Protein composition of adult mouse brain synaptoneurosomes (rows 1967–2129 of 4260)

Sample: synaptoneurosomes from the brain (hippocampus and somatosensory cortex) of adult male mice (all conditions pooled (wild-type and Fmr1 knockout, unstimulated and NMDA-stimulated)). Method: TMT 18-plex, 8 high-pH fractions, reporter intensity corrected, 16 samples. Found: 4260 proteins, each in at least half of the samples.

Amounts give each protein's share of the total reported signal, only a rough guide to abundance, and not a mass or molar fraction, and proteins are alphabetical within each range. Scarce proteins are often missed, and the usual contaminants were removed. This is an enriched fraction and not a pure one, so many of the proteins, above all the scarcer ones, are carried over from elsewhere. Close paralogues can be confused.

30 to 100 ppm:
{"Gene": "Abcb8", "Accession": "Q9CXJ4", "Protein": "Mitochondrial potassium channel ATP-binding subunit", "Usual location": "mitochondrion"}
{"Gene": "Actbl2", "Accession": "Q8BFZ3", "Protein": "Beta-actin-like protein 2", "Usual location": "cytoplasm and cytoskeleton"}
{"Gene": "Ado", "Accession": "Q6PDY2", "Protein": "2-aminoethanethiol dioxygenase", "Usual location": ""}
{"Gene": "Agpat3", "Accession": "Q9D517", "Protein": "1-acyl-sn-glycerol-3-phosphate acyltransferase gamma", "Usual location": "endoplasmic reticulum and nucleus"}
{"Gene": "Akap12", "Accession": "Q9WTQ5", "Protein": "A-kinase anchor protein 12", "Usual location": "cytoplasm and cytoskeleton"}
{"Gene": "Aldh3a2", "Accession": "P47740", "Protein": "Aldehyde dehydrogenase family 3 member A2", "Usual location": "membrane and microsome membrane"}
{"Gene": "Ankrd29", "Accession": "A0A3Q4EGJ3", "Protein": "Ankyrin repeat domain 29", "Usual location": ""}
{"Gene": "Anln", "Accession": "Q8K298", "Protein": "Anillin", "Usual location": "nucleus and cytoplasm"}
{"Gene": "Ap1m1", "Accession": "P35585", "Protein": "AP-1 complex subunit mu-1", "Usual location": "Golgi and cytoplasmic vesicle"}
{"Gene": "Arfgef1", "Accession": "G3X9K3", "Protein": "Brefeldin A-inhibited guanine nucleotide-exchange protein 1", "Usual location": "cytoplasm and perinuclear region"}
{"Gene": "Arih1", "Accession": "Q9Z1K5", "Protein": "E3 ubiquitin-protein ligase ARIH1", "Usual location": "cytoplasm and nucleus"}
{"Gene": "Arl6", "Accession": "O88848", "Protein": "ADP-ribosylation factor-like protein 6", "Usual location": "cell projection and cilium membrane"}
{"Gene": "Asl", "Accession": "Q91YI0", "Protein": "Argininosuccinate lyase", "Usual location": ""}
{"Gene": "Atp9a", "Accession": "O70228", "Protein": "Probable phospholipid-transporting ATPase IIA", "Usual location": "early endosome membrane and recycling endosome membrane"}
{"Gene": "Bag5", "Accession": "Q8CI32", "Protein": "BAG family molecular chaperone regulator 5", "Usual location": ""}
{"Gene": "Bola2", "Accession": "Q8BGS2", "Protein": "BolA-like protein 2", "Usual location": "cytoplasm and nucleus"}
{"Gene": "Bzw1", "Accession": "Q9CQC6", "Protein": "eIF5-mimic protein 2", "Usual location": ""}
{"Gene": "Carmil2", "Accession": "Q3V3V9", "Protein": "Capping protein, Arp2/3 and myosin-I linker protein 2", "Usual location": "cytoplasm and cytoskeleton"}
{"Gene": "Ccdc136", "Accession": "Q3TVA9", "Protein": "Coiled-coil domain-containing protein 136", "Usual location": "cytoplasmic vesicle and secretory vesicle"}
{"Gene": "Cd99l2", "Accession": "Q8BIF0", "Protein": "CD99 antigen-like protein 2", "Usual location": "cell membrane and cell junction"}
{"Gene": "Celsr2", "Accession": "Q9R0M0", "Protein": "Cadherin EGF LAG seven-pass G-type receptor 2", "Usual location": "cell membrane"}
{"Gene": "Cnn3", "Accession": "Q9DAW9", "Protein": "Calponin-3", "Usual location": ""}
{"Gene": "Cnnm1", "Accession": "Q0GA42", "Protein": "Metal transporter CNNM1", "Usual location": "cell membrane"}
{"Gene": "Cnpy2", "Accession": "Q9QXT0", "Protein": "Protein canopy homolog 2", "Usual location": "endoplasmic reticulum"}
{"Gene": "Coa7", "Accession": "Q921H9", "Protein": "Cytochrome c oxidase assembly factor 7", "Usual location": "mitochondrion"}
{"Gene": "Coq9", "Accession": "Q8K1Z0", "Protein": "Ubiquinone biosynthesis protein COQ9, mitochondrial", "Usual location": "mitochondrion"}
{"Gene": "Creld1", "Accession": "Q91XD7", "Protein": "Protein disulfide isomerase Creld1", "Usual location": "membrane"}
{"Gene": "Csmd2", "Accession": "V9GX34", "Protein": "CUB and Sushi multiple domains 2", "Usual location": ""}
{"Gene": "Cyfip1", "Accession": "Q7TMB8", "Protein": "Cytoplasmic FMR1-interacting protein 1", "Usual location": "cytoplasm and perinuclear region"}
{"Gene": "Cyp46a1", "Accession": "Q9WVK8", "Protein": "Cholesterol 24-hydroxylase", "Usual location": "endoplasmic reticulum and microsome membrane"}
{"Gene": "Dip2c", "Accession": "B7ZMZ7", "Protein": "Dip2c protein", "Usual location": ""}
{"Gene": "Dkc1", "Accession": "Q9ESX5", "Protein": "H/ACA ribonucleoprotein complex subunit DKC1", "Usual location": "nucleus and nucleolus"}
{"Gene": "Dmxl1", "Accession": "Q6PNC0", "Protein": "DmX-like protein 1", "Usual location": ""}
{"Gene": "Dnaja3", "Accession": "Q99M87", "Protein": "DnaJ homolog subfamily A member 3, mitochondrial", "Usual location": "mitochondrion and cytoplasm"}
{"Gene": "Dnaja4", "Accession": "Q9JMC3", "Protein": "DnaJ homolog subfamily A member 4", "Usual location": "membrane"}
{"Gene": "Eef1d", "Accession": "P57776", "Protein": "Elongation factor 1-delta", "Usual location": "nucleus"}
{"Gene": "Eif2b2", "Accession": "Q99LD9", "Protein": "Translation initiation factor eIF2B subunit beta", "Usual location": "cytoplasm and cytosol"}
{"Gene": "Eif4a3", "Accession": "Q91VC3", "Protein": "Eukaryotic initiation factor 4A-III", "Usual location": "nucleus and cytoplasm"}
{"Gene": "Epdr1", "Accession": "Q99M71", "Protein": "Mammalian ependymin-related protein 1", "Usual location": "lysosome and secreted"}
{"Gene": "Epm2aip1", "Accession": "Q8VEH5", "Protein": "EPM2A-interacting protein 1", "Usual location": "endoplasmic reticulum"}
{"Gene": "Eps15", "Accession": "P42567", "Protein": "Epidermal growth factor receptor substrate 15", "Usual location": "cytoplasm and cell membrane"}
{"Gene": "Erbb4", "Accession": "Q61527", "Protein": "Receptor tyrosine-protein kinase erbB-4", "Usual location": "cell membrane and nucleus"}
{"Gene": "Exoc4", "Accession": "O35382", "Protein": "Exocyst complex component 4", "Usual location": "midbody and midbody ring"}
{"Gene": "Fabp7", "Accession": "P51880", "Protein": "Fatty acid-binding protein, brain", "Usual location": "cytoplasm"}
{"Gene": "Fam81a", "Accession": "Q3UXZ6", "Protein": "Protein FAM81A", "Usual location": "postsynaptic density and cytoplasm"}
{"Gene": "Fn3krp", "Accession": "Q8K274", "Protein": "Ketosamine-3-kinase", "Usual location": ""}
{"Gene": "Gdpd1", "Accession": "Q9CRY7", "Protein": "Lysophospholipase D GDPD1", "Usual location": "cytoplasm and membrane"}
{"Gene": "Gm49804", "Accession": "A0A3B2W864", "Protein": "Small ribosomal subunit protein eS10", "Usual location": ""}
{"Gene": "Gmpr", "Accession": "Q9DCZ1", "Protein": "GMP reductase 1", "Usual location": ""}
{"Gene": "Gng10", "Accession": "Q9CXP8", "Protein": "Guanine nucleotide-binding protein G(I)/G(S)/G(O) subunit gamma-10", "Usual location": "cell membrane"}
{"Gene": "Gpc6", "Accession": "Q9R087", "Protein": "Glypican-6", "Usual location": "cell membrane and secreted"}
{"Gene": "Gpx4", "Accession": "O70325", "Protein": "Phospholipid hydroperoxide glutathione peroxidase GPX4", "Usual location": "mitochondrion and cytoplasm"}
{"Gene": "Gtf2i", "Accession": "Q9ESZ8", "Protein": "General transcription factor II-I", "Usual location": "cytoplasm and nucleus"}
{"Gene": "Gyg1", "Accession": "Q9R062", "Protein": "Glycogenin-1", "Usual location": "cytoplasm and nucleus"}
{"Gene": "Hccs", "Accession": "P53702", "Protein": "Holocytochrome c-type synthase", "Usual location": "mitochondrion and membrane"}
{"Gene": "Hmgb1", "Accession": "P63158", "Protein": "High mobility group protein B1", "Usual location": "nucleus and cytoplasm"}
{"Gene": "Hsdl2", "Accession": "Q2TPA8", "Protein": "Hydroxysteroid dehydrogenase-like protein 2", "Usual location": "peroxisome and mitochondrion"}
{"Gene": "Htra2", "Accession": "Q9JIY5", "Protein": "Serine protease HTRA2, mitochondrial", "Usual location": "mitochondrion"}
{"Gene": "Iqgap2", "Accession": "Q3UQ44", "Protein": "Ras GTPase-activating-like protein IQGAP2", "Usual location": ""}
{"Gene": "Jam3", "Accession": "Q9D8B7", "Protein": "Junctional adhesion molecule C", "Usual location": "cell membrane and cell junction"}
{"Gene": "Jup", "Accession": "Q02257", "Protein": "Junction plakoglobin", "Usual location": "cell junction and adherens junction"}
{"Gene": "Kars1", "Accession": "Q99MN1", "Protein": "Lysine--tRNA ligase", "Usual location": "cytoplasm and cytosol"}
{"Gene": "Khdrbs1", "Accession": "Q60749", "Protein": "KH domain-containing, RNA-binding, signal transduction-associated protein 1", "Usual location": "nucleus and cytoplasm"}
{"Gene": "Klhl22", "Accession": "Q99JN2", "Protein": "Kelch-like protein 22", "Usual location": "cytoplasm and cytosol"}
{"Gene": "Ksr1", "Accession": "Q61097", "Protein": "Kinase suppressor of Ras 1", "Usual location": "cytoplasm and membrane"}
{"Gene": "Lactb", "Accession": "Q9EP89", "Protein": "Serine beta-lactamase-like protein LACTB, mitochondrial", "Usual location": "mitochondrion"}
{"Gene": "Lamp1", "Accession": "P11438", "Protein": "Lysosome-associated membrane glycoprotein 1", "Usual location": "lysosome and endosome membrane"}
{"Gene": "Lcmt1", "Accession": "A2RTH5", "Protein": "Leucine carboxyl methyltransferase 1", "Usual location": ""}
{"Gene": "Lrrc8a", "Accession": "Q80WG5", "Protein": "Volume-regulated anion channel subunit LRRC8A", "Usual location": "cell membrane and lysosome"}
{"Gene": "Maged1", "Accession": "Q9QYH6", "Protein": "Melanoma-associated antigen D1", "Usual location": "nucleus and cytoplasm"}
{"Gene": "Map1s", "Accession": "Q8C052", "Protein": "Microtubule-associated protein 1S", "Usual location": "nucleus and cytoplasm"}
{"Gene": "Mapre1", "Accession": "Q61166", "Protein": "Microtubule-associated protein RP/EB family member 1", "Usual location": "cytoplasm and cytoskeleton"}
{"Gene": "Mgrn1", "Accession": "Q9D074", "Protein": "E3 ubiquitin-protein ligase MGRN1", "Usual location": "early endosome and cytoplasm"}
{"Gene": "Mlf2", "Accession": "Q99KX1", "Protein": "Myeloid leukemia factor 2", "Usual location": "cytoplasm and nucleus"}
{"Gene": "Mrpl53", "Accession": "Q9D1H8", "Protein": "Large ribosomal subunit protein mL53", "Usual location": "mitochondrion"}
{"Gene": "Mrps31", "Accession": "Q61733", "Protein": "Small ribosomal subunit protein mS31", "Usual location": "mitochondrion"}
{"Gene": "Msn", "Accession": "P26041", "Protein": "Moesin", "Usual location": "cell membrane and cytoplasm"}
{"Gene": "Mt1", "Accession": "P02802", "Protein": "Metallothionein-1", "Usual location": ""}
{"Gene": "Nans", "Accession": "Q99J77", "Protein": "N-acetylneuraminate-9-phosphate synthase", "Usual location": "cytoplasm"}
{"Gene": "Nap1l5", "Accession": "Q9JJF0", "Protein": "Nucleosome assembly protein 1-like 5", "Usual location": "nucleus"}
{"Gene": "Ndufa11", "Accession": "Q9D8B4", "Protein": "NADH dehydrogenase [ubiquinone] 1 alpha subcomplex subunit 11", "Usual location": "mitochondrion"}
{"Gene": "Nif3l1", "Accession": "Q9EQ80", "Protein": "NIF3-like protein 1", "Usual location": "cytoplasm and nucleus"}
{"Gene": "Nlgn4l", "Accession": "B0F2B4", "Protein": "Neuroligin 4-like", "Usual location": "cell membrane and postsynaptic cell membrane"}
{"Gene": "Nme3", "Accession": "Q9WV85", "Protein": "Nucleoside diphosphate kinase 3", "Usual location": "mitochondrion and cytoplasm"}
{"Gene": "Nmt2", "Accession": "O70311", "Protein": "Glycylpeptide N-tetradecanoyltransferase 2", "Usual location": "cytoplasm and membrane"}
{"Gene": "Ntng1", "Accession": "Q8R4G0", "Protein": "Netrin-G1", "Usual location": "cell membrane"}
{"Gene": "Nup205", "Accession": "A0A0J9YUD5", "Protein": "Nucleoporin 205", "Usual location": ""}
{"Gene": "Oga", "Accession": "Q9EQQ9", "Protein": "Protein O-GlcNAcase", "Usual location": "cytoplasm and nucleus"}
{"Gene": "Pcyox1l", "Accession": "Q8C7K6", "Protein": "Prenylcysteine oxidase 1-like", "Usual location": "secreted"}
{"Gene": "Pdk1", "Accession": "Q8BFP9", "Protein": "[Pyruvate dehydrogenase (acetyl-transferring)] kinase isozyme 1, mitochondrial", "Usual location": "mitochondrion"}
{"Gene": "Pdpr", "Accession": "Q7TSQ8", "Protein": "Pyruvate dehydrogenase phosphatase regulatory subunit, mitochondrial", "Usual location": "mitochondrion"}
{"Gene": "Pdzd8", "Accession": "B9EJ80", "Protein": "PDZ domain-containing protein 8", "Usual location": "endoplasmic reticulum"}
{"Gene": "Pepd", "Accession": "Q11136", "Protein": "Xaa-Pro dipeptidase", "Usual location": ""}
{"Gene": "Phpt1", "Accession": "Q9DAK9", "Protein": "14 kDa phosphohistidine phosphatase", "Usual location": "cytoplasm"}
{"Gene": "Pianp", "Accession": "Q6P1B3", "Protein": "PILR alpha-associated neural protein", "Usual location": "membrane"}
{"Gene": "Plcl1", "Accession": "Q3USB7", "Protein": "Inactive phospholipase C-like protein 1", "Usual location": "cytoplasm"}
{"Gene": "Plekha6", "Accession": "Q7TQG1", "Protein": "Pleckstrin homology domain-containing family A member 6", "Usual location": ""}
{"Gene": "Plpp6", "Accession": "Q9D4F2", "Protein": "Polyisoprenoid diphosphate/phosphate phosphohydrolase PLPP6", "Usual location": "endoplasmic reticulum and nucleus"}
{"Gene": "Plxnc1", "Accession": "Q9QZC2", "Protein": "Plexin-C1", "Usual location": "membrane"}
{"Gene": "Ppp1r11", "Accession": "Q8K1L5", "Protein": "E3 ubiquitin-protein ligase PPP1R11", "Usual location": ""}
{"Gene": "Ppp6c", "Accession": "Q9CQR6", "Protein": "Serine/threonine-protein phosphatase 6 catalytic subunit", "Usual location": "mitochondrion and cytoplasm"}
{"Gene": "Prkag2", "Accession": "Q91WG5", "Protein": "5'-AMP-activated protein kinase subunit gamma-2", "Usual location": ""}
{"Gene": "Prom1", "Accession": "O54990", "Protein": "Prominin-1", "Usual location": "apical cell membrane and cell projection"}
{"Gene": "Psme1", "Accession": "P97371", "Protein": "Proteasome activator complex subunit 1", "Usual location": ""}
{"Gene": "Psmf1", "Accession": "Q8BHL8", "Protein": "Proteasome inhibitor PI31 subunit", "Usual location": "cytoplasm and endoplasmic reticulum"}
{"Gene": "Ptgr3", "Accession": "Q8BGC4", "Protein": "Prostaglandin reductase-3", "Usual location": "peroxisome"}
{"Gene": "Ptprj", "Accession": "Q64455", "Protein": "Receptor-type tyrosine-protein phosphatase eta", "Usual location": "cell membrane and cell projection"}
{"Gene": "Rab12", "Accession": "P35283", "Protein": "Ras-related protein Rab-12", "Usual location": "recycling endosome membrane and lysosome"}
{"Gene": "Rab5b", "Accession": "P61021", "Protein": "Ras-related protein Rab-5B", "Usual location": "cell membrane and early endosome membrane"}
{"Gene": "Rab6b", "Accession": "P61294", "Protein": "Ras-related protein Rab-6B", "Usual location": "Golgi and endoplasmic reticulum"}
{"Gene": "Ralgapb", "Accession": "Q8BQZ4", "Protein": "Ral GTPase-activating protein subunit beta", "Usual location": ""}
{"Gene": "Rars1", "Accession": "Q9D0I9", "Protein": "Arginine--tRNA ligase, cytoplasmic", "Usual location": "cytoplasm and cytosol"}
{"Gene": "Rdh11", "Accession": "Q9QYF1", "Protein": "Retinol dehydrogenase 11", "Usual location": "endoplasmic reticulum"}
{"Gene": "Reep2", "Accession": "Q8VCD6", "Protein": "Receptor expression-enhancing protein 2", "Usual location": "membrane"}
{"Gene": "Rhot2", "Accession": "Q8JZN7", "Protein": "Mitochondrial Rho GTPase 2", "Usual location": "mitochondrion"}
{"Gene": "Rpl14", "Accession": "Q9CR57", "Protein": "Large ribosomal subunit protein eL14", "Usual location": "cytoplasm"}
{"Gene": "Rpl18a", "Accession": "P62717", "Protein": "Large ribosomal subunit protein eL20", "Usual location": "cytoplasm"}
{"Gene": "Rpl26", "Accession": "P61255", "Protein": "Large ribosomal subunit protein uL24", "Usual location": "cytoplasm"}
{"Gene": "Rpl30", "Accession": "P62889", "Protein": "Large ribosomal subunit protein eL30", "Usual location": "cytoplasm"}
{"Gene": "Rpl36", "Accession": "P47964", "Protein": "Large ribosomal subunit protein eL36", "Usual location": "cytoplasm and cytosol"}
{"Gene": "Rps13", "Accession": "P62301", "Protein": "Small ribosomal subunit protein uS15", "Usual location": "cytoplasm and nucleus"}
{"Gene": "Rps20", "Accession": "P60867", "Protein": "Small ribosomal subunit protein uS10", "Usual location": "cytoplasm"}
{"Gene": "Rsu1", "Accession": "Q01730", "Protein": "Ras suppressor protein 1", "Usual location": ""}
{"Gene": "Rtn4r", "Accession": "Q99PI8", "Protein": "Reticulon-4 receptor", "Usual location": "cell membrane and membrane raft"}
{"Gene": "Ruvbl1", "Accession": "P60122", "Protein": "RuvB-like 1", "Usual location": "nucleus and nucleoplasm"}
{"Gene": "Scn1a", "Accession": "A2APX8", "Protein": "Sodium channel protein type 1 subunit alpha", "Usual location": "cell membrane"}
{"Gene": "Scn1b", "Accession": "P97952", "Protein": "Sodium channel regulatory subunit beta-1", "Usual location": "cell membrane and perikaryon"}
{"Gene": "Sec14l2", "Accession": "Q99J08", "Protein": "SEC14-like protein 2", "Usual location": "cytoplasm and nucleus"}
{"Gene": "Sez6l2", "Accession": "Q4V9Z5", "Protein": "Seizure 6-like protein 2", "Usual location": "cell membrane and endoplasmic reticulum"}
{"Gene": "Shroom2", "Accession": "A2ALU4", "Protein": "Protein Shroom2", "Usual location": "apical cell membrane and cell junction"}
{"Gene": "Sipa1l3", "Accession": "G3X9J0", "Protein": "Signal-induced proliferation-associated 1-like protein 3", "Usual location": "apical cell membrane"}
{"Gene": "Slc39a6", "Accession": "Q8C145", "Protein": "Zinc transporter ZIP6", "Usual location": "cell membrane and cell projection"}
{"Gene": "Slc5a3", "Accession": "Q9JKZ2", "Protein": "Sodium/myo-inositol cotransporter", "Usual location": "apical cell membrane and basolateral cell membrane"}
{"Gene": "Slitrk1", "Accession": "Q810C1", "Protein": "SLIT and NTRK-like protein 1", "Usual location": "membrane and secreted"}
{"Gene": "Snap29", "Accession": "Q9ERB0", "Protein": "Synaptosomal-associated protein 29", "Usual location": "cytoplasm and Golgi"}
{"Gene": "Snrnp200", "Accession": "Q6P4T2", "Protein": "U5 small nuclear ribonucleoprotein 200 kDa helicase", "Usual location": "nucleus"}
{"Gene": "Snrpa", "Accession": "Q62189", "Protein": "U1 small nuclear ribonucleoprotein A", "Usual location": "nucleus"}
{"Gene": "Snx16", "Accession": "Q8C080", "Protein": "Sorting nexin-16", "Usual location": "early endosome membrane and late endosome membrane"}
{"Gene": "Sphkap", "Accession": "Q6NSW3", "Protein": "A-kinase anchor protein SPHKAP", "Usual location": "cytoplasm"}
{"Gene": "Srpk2", "Accession": "O54781", "Protein": "SRSF protein kinase 2", "Usual location": "cytoplasm and nucleus"}
{"Gene": "Srsf4", "Accession": "Q8VE97", "Protein": "Serine/arginine-rich splicing factor 4", "Usual location": "nucleus"}
{"Gene": "Sst", "Accession": "P60041", "Protein": "Somatostatin", "Usual location": "secreted"}
{"Gene": "Stk39", "Accession": "Q9Z1W9", "Protein": "STE20/SPS1-related proline-alanine-rich protein kinase", "Usual location": "cytoplasm and nucleus"}
{"Gene": "Stxbp6", "Accession": "Q8R3T5", "Protein": "Syntaxin-binding protein 6", "Usual location": "cytoplasm and membrane"}
{"Gene": "Suclg2", "Accession": "Q9Z2I8", "Protein": "Succinate--CoA ligase [GDP-forming] subunit beta, mitochondrial", "Usual location": "mitochondrion"}
{"Gene": "Svop", "Accession": "Q8BFT9", "Protein": "Synaptic vesicle 2-related protein", "Usual location": "cytoplasmic vesicle and secretory vesicle"}
{"Gene": "Tbrg4", "Accession": "Q91YM4", "Protein": "FAST kinase domain-containing protein 4", "Usual location": "mitochondrion"}
{"Gene": "Timm29", "Accession": "Q8BGX2", "Protein": "Mitochondrial import inner membrane translocase subunit Tim29", "Usual location": "mitochondrion"}
{"Gene": "Tmed9", "Accession": "Q99KF1", "Protein": "Transmembrane emp24 domain-containing protein 9", "Usual location": "endoplasmic reticulum and Golgi"}
{"Gene": "Tomm40", "Accession": "Q9QYA2", "Protein": "Mitochondrial import receptor subunit TOM40 homolog", "Usual location": "mitochondrion"}
{"Gene": "Trim32", "Accession": "Q8CH72", "Protein": "E3 ubiquitin-protein ligase TRIM32", "Usual location": "cytoplasm"}
{"Gene": "Ttpal", "Accession": "Q9D3D0", "Protein": "Alpha-tocopherol transfer protein-like", "Usual location": ""}
{"Gene": "Txnrd2", "Accession": "Q9JLT4", "Protein": "Thioredoxin reductase 2, mitochondrial", "Usual location": "mitochondrion"}
{"Gene": "Uba6", "Accession": "Q8C7R4", "Protein": "Ubiquitin-like modifier-activating enzyme 6", "Usual location": ""}
{"Gene": "Ubqln1", "Accession": "Q8R317", "Protein": "Ubiquilin-1", "Usual location": "nucleus and cytoplasm"}
{"Gene": "Ubtd2/Ubtd1", "Accession": "Q6PGH0", "Protein": "Ubiquitin domain-containing protein 2", "Usual location": "cytoplasm"}
{"Gene": "Unc5c", "Accession": "O08747", "Protein": "Netrin receptor UNC5C", "Usual location": "cell membrane and cell surface"}
{"Gene": "Upf1", "Accession": "Q9EPU0", "Protein": "Regulator of nonsense transcripts 1", "Usual location": "cytoplasm and p-body"}
{"Gene": "Uqcrh", "Accession": "P99028", "Protein": "Cytochrome b-c1 complex subunit 6, mitochondrial", "Usual location": "mitochondrion"}
{"Gene": "Usp31", "Accession": "E9Q6Y8", "Protein": "Ubiquitin carboxyl-terminal hydrolase", "Usual location": ""}
{"Gene": "Vamp1", "Accession": "Q62442", "Protein": "Vesicle-associated membrane protein 1", "Usual location": "cytoplasmic vesicle and secretory vesicle"}
{"Gene": "Vps33b", "Accession": "P59016", "Protein": "Vacuolar protein sorting-associated protein 33B", "Usual location": "late endosome membrane and lysosome"}
{"Gene": "Wipf3", "Accession": "P0C7L0", "Protein": "WAS/WASL-interacting protein family member 3", "Usual location": "cytoplasm"}